# Uncharacterized protein YciG (yciG), Escherichia coli

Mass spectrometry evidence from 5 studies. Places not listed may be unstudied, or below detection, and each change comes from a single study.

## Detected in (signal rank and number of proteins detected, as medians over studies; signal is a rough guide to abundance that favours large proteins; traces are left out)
- biofilm; #740 of 1800 (1 study)

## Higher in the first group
- uropathogenic Escherichia coli CFT073 cells grown in MOPS glucose minimal medium | fur deletion vs wild type, anaerobic growth | 1.5× (n=3)
- Escherichia coli K-12 MG1655 cells grown in MOPS glucose minimal medium | aerobic vs anaerobic growth, wild type | 22× (n=3)
- Escherichia coli K-12 DH5α cells grown in M9LB medium | exponential phase vs lag phase | 3.5× (n=3)
- Escherichia coli K-12 DH5α cells grown in M9LB medium | early stationary phase vs exponential phase | 3.3× (n=3)

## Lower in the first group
- Escherichia coli K-12 cells growing in LB | 45 min outgrowth vs stationary phase (0 min) | 15× (n=2)
- Escherichia coli K-12 cells growing in LB | 90 min outgrowth vs stationary phase (0 min) | 570× (n=2)
- Escherichia coli K-12 MG1655 cells grown in Gutnick minimal medium and nitrogen-starved for 24 h | hfq deletion vs wild type | 3.5× (n=3)